VACWR026, Kelch repeat protein C2, Vaccinia virus

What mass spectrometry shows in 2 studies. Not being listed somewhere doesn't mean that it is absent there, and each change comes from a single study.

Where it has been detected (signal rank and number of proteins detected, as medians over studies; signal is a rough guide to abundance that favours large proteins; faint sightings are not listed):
HFFF-TERT fibroblasts (Homo sapiens with Vaccinia virus)  #4300 of 7200 (1 study)

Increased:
human HFFF-TERT fibroblasts | vaccinia virus 4 h vs 18 h mock | 3.4x (n=3)
human HFFF-TERT fibroblasts | vaccinia virus 6 h vs 18 h mock | 5x (n=3)
human HFFF-TERT fibroblasts | vaccinia virus 8 h vs 18 h mock | 6x (n=3)
human HFFF-TERT fibroblasts | vaccinia virus 12 h vs 18 h mock | 7.9x (n=3); this study has 3 more such comparisons
human PANC-1 pancreatic carcinoma cells | vvDD-IL15 vaccinia virus infection vs mock | 7.8x (n=4)
human PANC-1 pancreatic carcinoma cells | vvDD-IL2 vaccinia virus infection vs mock | 7.5x (n=4)

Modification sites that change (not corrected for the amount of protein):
S198 phosphorylation (P17371): human PANC-1 pancreatic carcinoma cells | vvDD-IL2 vaccinia virus infection vs mock | 46x higher (n=4)
T203 phosphorylation (P17371): human PANC-1 pancreatic carcinoma cells | vvDD-IL2 vaccinia virus infection vs mock | 12x higher (n=4)